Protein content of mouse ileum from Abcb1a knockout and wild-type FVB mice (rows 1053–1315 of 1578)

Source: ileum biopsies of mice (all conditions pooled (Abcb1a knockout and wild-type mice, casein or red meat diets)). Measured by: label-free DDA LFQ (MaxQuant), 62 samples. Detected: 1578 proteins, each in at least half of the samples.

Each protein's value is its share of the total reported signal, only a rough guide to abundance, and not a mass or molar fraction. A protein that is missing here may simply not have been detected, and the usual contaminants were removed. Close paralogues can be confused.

1053. Col18a1 (Collagen alpha-1(XVIII) chain)	59 ppm, found in 38 of 62
1054. Raly (RNA-binding protein Raly)	59 ppm, found in 37 of 62
1055. Ranbp1 (Ran-specific GTPase-activating protein)	59 ppm, found in 46 of 62
1056. Slc25a12 (Electrogenic aspartate/glutamate antiporter SLC25A12, mitochondrial)	59 ppm, found in 41 of 62
1057. Rpl35 (Large ribosomal subunit protein uL29)	59 ppm, found in 41 of 62
1058. Tfrc (Transferrin receptor protein 1)	59 ppm, found in 42 of 62
1059. C1qbp (Complement component 1 Q subcomponent-binding protein, mitochondrial)	59 ppm, found in 41 of 62
1060. Spcs2 (Signal peptidase complex subunit 2)	59 ppm, found in 41 of 62
1061. Sar1a (Small COPII coat GTPase SAR1A)	59 ppm, found in 44 of 62
1062. Nln (Neurolysin, mitochondrial)	58 ppm, found in 53 of 62
1063. Rps10 (Small ribosomal subunit protein eS10)	58 ppm, found in 32 of 62
1064. Aspn (Asporin)	58 ppm, found in 49 of 62
1065. Gcg (Pro-glucagon)	58 ppm, found in 43 of 62
1066. Ncam1 (Neural cell adhesion molecule 1)	58 ppm, found in 50 of 62
1067. Gstt1 (Glutathione S-transferase theta-1)	58 ppm, found in 40 of 62
1068. Cacybp (Calcyclin-binding protein)	58 ppm, found in 43 of 62
1069. Ubqln2 (Ubiquilin-2)	58 ppm, found in 44 of 62
1070. Ppp6r3 (Serine/threonine-protein phosphatase 6 regulatory subunit 3)	57 ppm, found in 49 of 62
1071. Ap3b1 (AP-3 complex subunit beta-1)	57 ppm, found in 46 of 62
1072. Chd4 (Chromodomain-helicase-DNA-binding protein 4)	57 ppm, found in 50 of 62
1073. Hacd3 (Very-long-chain (3R)-3-hydroxyacyl-CoA dehydratase 3)	57 ppm, found in 51 of 62
1074. Cul3 (Cullin-3)	57 ppm, found in 46 of 62
1075. U2af2 (Splicing factor U2AF 65 kDa subunit)	57 ppm, found in 45 of 62
1076. Erlin2 (Erlin-2)	57 ppm, found in 41 of 62
1077. Prkcsh (Glucosidase 2 subunit beta)	57 ppm, found in 39 of 62
1078. Septin5 (Septin-5)	56 ppm, found in 57 of 62
1079. Kgd4 (Alpha-ketoglutarate dehydrogenase component 4)	56 ppm, found in 39 of 62
1080. Fbl (rRNA 2'-O-methyltransferase fibrillarin)	56 ppm, found in 36 of 62
1081. Itih1 (Inter-alpha-trypsin inhibitor heavy chain H1)	56 ppm, found in 54 of 62
1082. Chordc1 (Cysteine and histidine-rich domain-containing protein 1)	56 ppm, found in 57 of 62
1083. Tcea1 (Transcription elongation factor A protein 1)	56 ppm, found in 50 of 62
1084. Acaa1a/Acaa1b (3-ketoacyl-CoA thiolase A, peroxisomal)	56 ppm, found in 38 of 62
1085. Znf598 (E3 ubiquitin-protein ligase ZNF598)	56 ppm, found in 34 of 62
1086. Fmo5 (Flavin-containing monooxygenase 5)	55 ppm, found in 47 of 62
1087. Pfdn1 (Prefoldin subunit 1)	55 ppm, found in 46 of 62
1088. Pla2g4a (Cytosolic phospholipase A2)	55 ppm, found in 48 of 62
1089. Rbm39 (RNA-binding protein 39)	55 ppm, found in 44 of 62
1090. Stt3a (Dolichyl-diphosphooligosaccharide--protein glycosyltransferase subunit STT3A)	55 ppm, found in 44 of 62
1091. Gmfb (Glia maturation factor beta)	55 ppm, found in 46 of 62
1092. Lamp1 (Lysosome-associated membrane glycoprotein 1)	54 ppm, found in 32 of 62
1093. Gnpda1/Gnpda2 (Glucosamine-6-phosphate deaminase 1)	54 ppm, found in 54 of 62
1094. Stk24 (Serine/threonine-protein kinase 24)	54 ppm, found in 48 of 62
1095. Hexb (Beta-hexosaminidase subunit beta)	54 ppm, found in 48 of 62
1096. Ifitm3 (Interferon-induced transmembrane protein 3)	54 ppm, found in 42 of 62
1097. Dek (Protein DEK)	54 ppm, found in 51 of 62
1098. Tinagl1 (Tubulointerstitial nephritis antigen-like)	54 ppm, found in 53 of 62
1099. Dync1li1 (Cytoplasmic dynein 1 light intermediate chain 1)	54 ppm, found in 50 of 62
1100. Hdhd3 (Haloacid dehalogenase-like hydrolase domain-containing protein 3)	54 ppm, found in 48 of 62
1101. Pbld2 (Phenazine biosynthesis-like domain-containing protein 2)	54 ppm, found in 39 of 62
1102. Casp3 (Caspase-3)	53 ppm, found in 41 of 62
1103. Mgll (Monoglyceride lipase)	53 ppm, found in 46 of 62
1104. Pigr (Polymeric immunoglobulin receptor)	53 ppm, found in 46 of 62
1105. Setd3 (Actin-histidine N-methyltransferase)	53 ppm, found in 56 of 62
1106. Snx9 (Sorting nexin-9)	53 ppm, found in 47 of 62
1107. Trim28 (Transcription intermediary factor 1-beta)	53 ppm, found in 45 of 62
1108. Nomo1 (BOS complex subunit NOMO1)	53 ppm, found in 39 of 62
1109. Septin9 (Septin-9)	53 ppm, found in 44 of 62
1110. Gatd3 (Glutamine amidotransferase-like class 1 domain-containing protein 3, mitochondrial)	53 ppm, found in 35 of 62
1111. Ddah2 (Putative hydrolase DDAH2)	52 ppm, found in 45 of 62
1112. Iars1 (Isoleucine--tRNA ligase, cytoplasmic)	52 ppm, found in 47 of 62
1113. Eif3e (Eukaryotic translation initiation factor 3 subunit E)	52 ppm, found in 39 of 62
1114. Apoa1 (Apolipoprotein A-I)	52 ppm, found in 37 of 62
1115. Nop58 (Nucleolar protein 58)	52 ppm, found in 47 of 62
1116. Tpp2 (Tripeptidyl-peptidase 2)	52 ppm, found in 46 of 62
1117. Coro1b (Coronin-1B)	52 ppm, found in 46 of 62
1118. Lama2 (Laminin subunit alpha-2)	52 ppm, found in 51 of 62
1119. Hdgfl3 (Hepatoma-derived growth factor-related protein 3)	52 ppm, found in 50 of 62
1120. Snx5 (Sorting nexin-5)	52 ppm, found in 47 of 62
1121. Eif2s2 (Eukaryotic translation initiation factor 2 subunit 2)	51 ppm, found in 47 of 62
1122. Mcm2 (DNA replication licensing factor MCM2)	51 ppm, found in 43 of 62
1123. Sae1 (SUMO-activating enzyme subunit 1)	51 ppm, found in 46 of 62
1124. Alcam (CD166 antigen)	51 ppm, found in 47 of 62
1125. Alyref/Alyref2 (THO complex subunit 4)	51 ppm, found in 41 of 62
1126. Sdf2l1 (Stromal cell-derived factor 2-like protein 1)	51 ppm, found in 39 of 62
1127. Vps13c (Intermembrane lipid transfer protein VPS13C)	51 ppm, found in 46 of 62
1128. Macroh2a2 (Core histone macro-H2A.2)	50 ppm, found in 33 of 62
1129. Ap1m2 (AP-1 complex subunit mu-2)	50 ppm, found in 44 of 62
1130. Cast (Calpastatin)	50 ppm, found in 46 of 62
1131. Por (NADPH--cytochrome P450 reductase)	50 ppm, found in 39 of 62
1132. Get3 (ATPase GET3)	50 ppm, found in 49 of 62
1133. Tbc1d13 (TBC1 domain family member 13)	50 ppm, found in 46 of 62
1134. C1galt1 (Glycoprotein-N-acetylgalactosamine 3-beta-galactosyltransferase 1)	50 ppm, found in 46 of 62
1135. Snrpa1 (U2 small nuclear ribonucleoprotein A')	50 ppm, found in 47 of 62
1136. Flii (Protein flightless-1 homolog)	50 ppm, found in 54 of 62
1137. Prmt5 (Protein arginine N-methyltransferase 5)	49 ppm, found in 37 of 62
1138. Ctnnb1 (Catenin beta-1)	49 ppm, found in 40 of 62
1139. Pex3 (Peroxisomal biogenesis factor 3)	49 ppm, found in 34 of 62
1140. Ube2k (Ubiquitin-conjugating enzyme E2 K)	49 ppm, found in 47 of 62
1141. Fbln5 (Fibulin-5)	49 ppm, found in 36 of 62
1142. Rbm8a (RNA-binding protein 8A)	49 ppm, found in 47 of 62
1143. Nudt21 (Cleavage and polyadenylation specificity factor subunit 5)	49 ppm, found in 39 of 62
1144. Gale (UDP-glucose 4-epimerase)	49 ppm, found in 37 of 62
1145. Rpl23a (Large ribosomal subunit protein uL23)	49 ppm, found in 37 of 62
1146. Zmpste24 (CAAX prenyl protease 1 homolog)	49 ppm, found in 58 of 62
1147. Anp32e (Acidic leucine-rich nuclear phosphoprotein 32 family member E)	49 ppm, found in 34 of 62
1148. Pfkm (ATP-dependent 6-phosphofructokinase, muscle type)	48 ppm, found in 36 of 62
1149. Ndufb9 (NADH dehydrogenase [ubiquinone] 1 beta subcomplex subunit 9)	48 ppm, found in 44 of 62
1150. Slc3a1 (Amino acid transporter heavy chain SLC3A1)	48 ppm, found in 39 of 62
1151. Pgls (6-phosphogluconolactonase)	48 ppm, found in 41 of 62
1152. Erh (Enhancer of rudimentary homolog)	48 ppm, found in 31 of 62
1153. Gpd1l (Glycerol-3-phosphate dehydrogenase 1-like protein)	48 ppm, found in 40 of 62
1154. Pbdc1 (Protein PBDC1)	48 ppm, found in 44 of 62
1155. Dctn2 (Dynactin subunit 2)	48 ppm, found in 32 of 62
1156. Mme (Neprilysin)	48 ppm, found in 38 of 62
1157. Cd151 (CD151 antigen)	47 ppm, found in 46 of 62
1158. Tapbp (Tapasin)	47 ppm, found in 32 of 62
1159. Ndufa5 (NADH dehydrogenase [ubiquinone] 1 alpha subcomplex subunit 5)	47 ppm, found in 55 of 62
1160. Kpna3 (Importin subunit alpha-4)	47 ppm, found in 52 of 62
1161. Apeh (Acylamino-acid-releasing enzyme)	47 ppm, found in 36 of 62
1162. Rap1gds1 (Rap1 GTPase-GDP dissociation stimulator 1)	46 ppm, found in 44 of 62
1163. Plin3 (Perilipin-3)	46 ppm, found in 38 of 62
1164. Serpina3f (Serine protease inhibitor A3F)	46 ppm, found in 40 of 62
1165. Lgals9 (Galectin-9)	46 ppm, found in 38 of 62
1166. Cyrib (CYFIP-related Rac1 interactor B)	46 ppm, found in 38 of 62
1167. Rpl27a (Large ribosomal subunit protein uL15)	46 ppm, found in 40 of 62
1168. Ubr4 (E3 ubiquitin-protein ligase UBR4)	46 ppm, found in 48 of 62
1169. Pdzk1 (Na(+)/H(+) exchange regulatory cofactor NHE-RF3)	46 ppm, found in 32 of 62
1170. Itga7 (Integrin alpha-7)	46 ppm, found in 50 of 62
1171. Csnk1a1 (Casein kinase I isoform alpha)	45 ppm, found in 46 of 62
1172. Rtcb (RNA-splicing ligase RtcB homolog)	45 ppm, found in 41 of 62
1173. Smarca5 (SWI/SNF-related matrix-associated actin-dependent regulator of chromatin subfamily A member 5)	45 ppm, found in 41 of 62
1174. Plbd2 (Putative phospholipase B-like 2)	45 ppm, found in 48 of 62
1175. Pcbd1 (Pterin-4-alpha-carbinolamine dehydratase)	45 ppm, found in 31 of 62
1176. Wdr5 (WD repeat-containing protein 5)	45 ppm, found in 33 of 62
1177. Emc1 (ER membrane protein complex subunit 1)	44 ppm, found in 41 of 62
1178. Gsto1 (Glutathione S-transferase omega-1)	44 ppm, found in 36 of 62
1179. Acot7 (Cytosolic acyl coenzyme A thioester hydrolase)	44 ppm, found in 38 of 62
1180. Ap3d1 (AP-3 complex subunit delta-1)	44 ppm, found in 49 of 62
1181. Ppp1r7 (Protein phosphatase 1 regulatory subunit 7)	44 ppm, found in 45 of 62
1182. Khsrp (Far upstream element-binding protein 2)	44 ppm, found in 36 of 62
1183. Afg3l2 (Mitochondrial inner membrane m-AAA protease component AFG3L2)	44 ppm, found in 53 of 62
1184. Anxa3 (Annexin A3)	44 ppm, found in 44 of 62
1185. Ephx1 (Epoxide hydrolase 1)	44 ppm, found in 43 of 62
1186. Asl (Argininosuccinate lyase)	44 ppm, found in 39 of 62
1187. Ehhadh (Peroxisomal bifunctional enzyme)	44 ppm, found in 46 of 62
1188. Elob (Elongin-B)	44 ppm, found in 46 of 62
1189. Sf3a1 (Splicing factor 3A subunit 1)	43 ppm, found in 47 of 62
1190. Akr1c13 (Aldo-keto reductase family 1 member C13)	43 ppm, found in 38 of 62
1191. Sar1b (Small COPII coat GTPase SAR1B)	43 ppm, found in 50 of 62
1192. Pon3 (Serum paraoxonase/lactonase 3)	43 ppm, found in 45 of 62
1193. Rpl19 (Large ribosomal subunit protein eL19)	43 ppm, found in 39 of 62
1194. Fech (Ferrochelatase, mitochondrial)	43 ppm, found in 51 of 62
1195. Rpl35a (Large ribosomal subunit protein eL33)	43 ppm, found in 34 of 62
1196. G3bp2 (Ras GTPase-activating protein-binding protein 2)	42 ppm, found in 43 of 62
1197. Psmd2 (26S proteasome non-ATPase regulatory subunit 2)	42 ppm, found in 42 of 62
1198. Ruvbl2 (RuvB-like 2)	42 ppm, found in 39 of 62
1199. Ndufb7 (NADH dehydrogenase [ubiquinone] 1 beta subcomplex subunit 7)	42 ppm, found in 47 of 62
1200. Arpc5l (Actin-related protein 2/3 complex subunit 5-like protein)	42 ppm, found in 35 of 62
1201. Naa15 (N-alpha-acetyltransferase 15, NatA auxiliary subunit)	42 ppm, found in 38 of 62
1202. Mcm3 (DNA replication licensing factor MCM3)	42 ppm, found in 44 of 62
1203. Apoa4 (Apolipoprotein A-IV)	42 ppm, found in 33 of 62
1204. Capza1 (F-actin-capping protein subunit alpha-1)	41 ppm, found in 34 of 62
1205. Cubn (Cubilin)	41 ppm, found in 49 of 62
1206. Sult1b1 (Sulfotransferase 1B1)	41 ppm, found in 36 of 62
1207. Cnn2 (Calponin-2)	41 ppm, found in 43 of 62
1208. Eef1b (Elongation factor 1-beta)	41 ppm, found in 32 of 62
1209. Srp72 (Signal recognition particle subunit SRP72)	41 ppm, found in 45 of 62
1210. Luc7l2 (Putative RNA-binding protein Luc7-like 2)	41 ppm, found in 35 of 62
1211. Gabarap/Gabarapl1/Gabarapl2 (Gamma-aminobutyric acid receptor-associated protein)	41 ppm, found in 48 of 62
1212. Ptrh2 (Peptidyl-tRNA hydrolase 2, mitochondrial)	40 ppm, found in 39 of 62
1213. Psme3 (Proteasome activator complex subunit 3)	40 ppm, found in 40 of 62
1214. Rps28 (Small ribosomal subunit protein eS28)	40 ppm, found in 31 of 62
1215. Bcap31 (B-cell receptor-associated protein 31)	40 ppm, found in 38 of 62
1216. Abracl (Costars family protein ABRACL)	40 ppm, found in 33 of 62
1217. Hsd17b10 (3-hydroxyacyl-CoA dehydrogenase type-2)	40 ppm, found in 39 of 62
1218. Nudt2 (Bis(5'-nucleosyl)-tetraphosphatase [asymmetrical])	40 ppm, found in 35 of 62
1219. Ndrg2 (Protein NDRG2)	40 ppm, found in 42 of 62
1220. Abcf2 (ATP-binding cassette sub-family F member 2)	40 ppm, found in 43 of 62
1221. Hsph1 (Heat shock protein 105 kDa)	40 ppm, found in 36 of 62
1222. Srsf7 (Serine/arginine-rich splicing factor 7)	40 ppm, found in 34 of 62
1223. Adh1 (Alcohol dehydrogenase 1)	40 ppm, found in 43 of 62
1224. Sorbs1 (Sorbin and SH3 domain-containing protein 1)	40 ppm, found in 41 of 62
1225. Add1 (Alpha-adducin)	39 ppm, found in 41 of 62
1226. Uchl5 (Ubiquitin carboxyl-terminal hydrolase isozyme L5)	39 ppm, found in 41 of 62
1227. Ptcd3 (Small ribosomal subunit protein mS39)	39 ppm, found in 56 of 62
1228. Ppp6r1 (Serine/threonine-protein phosphatase 6 regulatory subunit 1)	39 ppm, found in 46 of 62
1229. Ssb (Lupus La protein homolog)	39 ppm, found in 35 of 62
1230. Acin1 (Apoptotic chromatin condensation inducer in the nucleus)	39 ppm, found in 48 of 62
1231. Ptgs1 (Prostaglandin G/H synthase 1)	39 ppm, found in 42 of 62
1232. Mgam (Sucrase-isomaltase, intestinal)	39 ppm, found in 44 of 62
1233. Tnpo3 (Transportin-3)	39 ppm, found in 45 of 62
1234. U2surp (U2 snRNP-associated SURP motif-containing protein)	39 ppm, found in 48 of 62
1235. Swap70 (Switch-associated protein 70)	38 ppm, found in 40 of 62
1236. Csde1 (Cold shock domain-containing protein E1)	38 ppm, found in 42 of 62
1237. Samm50 (Sorting and assembly machinery component 50 homolog)	38 ppm, found in 42 of 62
1238. Icam1 (Intercellular adhesion molecule 1)	38 ppm, found in 42 of 62
1239. Gipc2 (PDZ domain-containing protein GIPC2)	38 ppm, found in 37 of 62
1240. Ndufs6 (NADH dehydrogenase [ubiquinone] iron-sulfur protein 6, mitochondrial)	38 ppm, found in 37 of 62
1241. Mug1 (Murinoglobulin-1)	38 ppm, found in 42 of 62
1242. Abhd14b (Putative protein-lysine deacylase ABHD14B)	38 ppm, found in 34 of 62
1243. Nme3 (Nucleoside diphosphate kinase 3)	37 ppm, found in 37 of 62
1244. Mob1a/Mob1b (MOB kinase activator 1A)	37 ppm, found in 38 of 62
1245. Pcyt2 (Ethanolamine-phosphate cytidylyltransferase)	37 ppm, found in 43 of 62
1246. Adss2 (Adenylosuccinate synthetase isozyme 2)	37 ppm, found in 34 of 62
1247. Apob (Apolipoprotein B-100)	37 ppm, found in 45 of 62
1248. Abcb1a (ATP-dependent translocase ABCB1)	37 ppm, found in 31 of 62
1249. Hdac2 (Histone deacetylase 2)	37 ppm, found in 37 of 62
1250. Gal (Galanin peptides)	37 ppm, found in 32 of 62
1251. Eif3d (Eukaryotic translation initiation factor 3 subunit D)	37 ppm, found in 39 of 62
1252. Vps26b (Vacuolar protein sorting-associated protein 26B)	36 ppm, found in 41 of 62
1253. Dhrs11 (Dehydrogenase/reductase SDR family member 11)	36 ppm, found in 38 of 62
1254. Fam98b (Protein FAM98B)	36 ppm, found in 42 of 62
1255. Tm9sf2 (Transmembrane 9 superfamily member 2)	36 ppm, found in 39 of 62
1256. Apoe (Apolipoprotein E)	36 ppm, found in 36 of 62
1257. Slc51b (Organic solute transporter subunit beta)	36 ppm, found in 35 of 62
1258. Erp29 (Endoplasmic reticulum resident protein 29)	36 ppm, found in 35 of 62
1259. Cybc1 (Cytochrome b-245 chaperone 1)	36 ppm, found in 42 of 62
1260. Hk2 (Hexokinase-2)	36 ppm, found in 34 of 62
1261. Pld4 (5'-3' exonuclease PLD4)	36 ppm, found in 37 of 62
1262. Rprd1b (Regulation of nuclear pre-mRNA domain-containing protein 1B)	35 ppm, found in 39 of 62
1263. Cox6b1 (Cytochrome c oxidase subunit 6B1)	35 ppm, found in 33 of 62
1264. Ndufs5 (NADH dehydrogenase [ubiquinone] iron-sulfur protein 5)	35 ppm, found in 50 of 62
1265. Acp1 (Low molecular weight phosphotyrosine protein phosphatase)	35 ppm, found in 43 of 62
1266. Epb41l3 (Band 4.1-like protein 3)	35 ppm, found in 45 of 62
1267. Hspb1 (Heat shock protein beta-1)	35 ppm, found in 38 of 62
1268. Rps6ka3 (Ribosomal protein S6 kinase alpha-3)	35 ppm, found in 35 of 62
1269. Arrb1 (Beta-arrestin-1)	35 ppm, found in 43 of 62
1270. Nudc (Nuclear migration protein nudC)	35 ppm, found in 42 of 62
1271. Ecpas (Proteasome adapter and scaffold protein ECM29)	35 ppm, found in 47 of 62
1272. Psmd14 (26S proteasome non-ATPase regulatory subunit 14)	35 ppm, found in 31 of 62
1273. Atad1 (Outer mitochondrial transmembrane helix translocase)	35 ppm, found in 45 of 62
1274. Srp54 (Signal recognition particle subunit SRP54)	35 ppm, found in 34 of 62
1275. Lrp1 (Prolow-density lipoprotein receptor-related protein 1)	35 ppm, found in 43 of 62
1276. Ctnnd1 (Catenin delta-1)	35 ppm, found in 36 of 62
1277. Rangap1 (Ran GTPase-activating protein 1)	34 ppm, found in 46 of 62
1278. Ppp4c (Serine/threonine-protein phosphatase 4 catalytic subunit)	34 ppm, found in 39 of 62
1279. Atp2b4 (Plasma membrane calcium-transporting ATPase 4)	34 ppm, found in 34 of 62
1280. Klc4 (Kinesin light chain 4)	34 ppm, found in 37 of 62
1281. Rpl18a (Large ribosomal subunit protein eL20)	34 ppm, found in 39 of 62
1282. Rpia (Ribose-5-phosphate isomerase)	34 ppm, found in 36 of 62
1283. Plin4 (Perilipin-4)	34 ppm, found in 32 of 62
1284. Ndufab1 (Acyl carrier protein, mitochondrial)	33 ppm, found in 35 of 62
1285. Gphn (Gephyrin)	33 ppm, found in 36 of 62
1286. Ca1 (Carbonic anhydrase 1)	33 ppm, found in 44 of 62
1287. Copg2 (Coatomer subunit gamma-2)	33 ppm, found in 43 of 62
1288. Slc35a4	33 ppm, found in 48 of 62
1289. Ssrp1 (FACT complex subunit SSRP1)	33 ppm, found in 41 of 62
1290. Fbp2 (Fructose-1,6-bisphosphatase isozyme 2)	33 ppm, found in 36 of 62
1291. Cbx1 (Chromobox protein homolog 1)	33 ppm, found in 35 of 62
1292. Blvra (Biliverdin reductase A)	33 ppm, found in 32 of 62
1293. Itpr3 (Inositol 1,4,5-trisphosphate-gated calcium channel ITPR3)	33 ppm, found in 45 of 62
1294. Mcm6 (DNA replication licensing factor MCM6)	33 ppm, found in 42 of 62
1295. Cavin2 (Caveolae-associated protein 2)	33 ppm, found in 37 of 62
1296. Hexa (Beta-hexosaminidase subunit alpha)	32 ppm, found in 43 of 62
1297. Ddx6 (Probable ATP-dependent RNA helicase DDX6)	32 ppm, found in 31 of 62
1298. Pdcd5 (Programmed cell death protein 5)	32 ppm, found in 38 of 62
1299. Sec23a (Protein transport protein Sec23A)	32 ppm, found in 31 of 62
1300. Rab18 (Ras-related protein Rab-18)	32 ppm, found in 40 of 62
1301. Inpp1 (Inositol polyphosphate 1-phosphatase)	32 ppm, found in 40 of 62
1302. Igbp1 (Immunoglobulin-binding protein 1)	32 ppm, found in 35 of 62
1303. Cnot1 (CCR4-NOT transcription complex subunit 1)	32 ppm, found in 48 of 62
1304. Ranbp2 (E3 SUMO-protein ligase RanBP2)	32 ppm, found in 43 of 62
1305. Itga6 (Integrin alpha-6)	32 ppm, found in 43 of 62
1306. Actg2 (Actin, gamma 2, smooth muscle, enteric)	32 ppm, found in 41 of 62
1307. Sf3b5 (Splicing factor 3B subunit 5)	31 ppm, found in 33 of 62
1308. Eif3h (Eukaryotic translation initiation factor 3 subunit H)	31 ppm, found in 36 of 62
1309. Slc1a5 (Neutral amino acid transporter B(0))	31 ppm, found in 48 of 62
1310. Mep1a (Meprin A subunit alpha)	31 ppm, found in 47 of 62
1311. Acss1 (Acetyl-coenzyme A synthetase 2-like, mitochondrial)	31 ppm, found in 31 of 62
1312. Ctsc (Dipeptidyl peptidase 1)	31 ppm, found in 43 of 62
1313. Mccc2 (Methylcrotonoyl-CoA carboxylase beta chain, mitochondrial)	31 ppm, found in 36 of 62
1314. Mix23 (Protein MIX23)	31 ppm, found in 43 of 62
1315. Ddx42 (ATP-dependent RNA helicase DDX42)	31 ppm, found in 49 of 62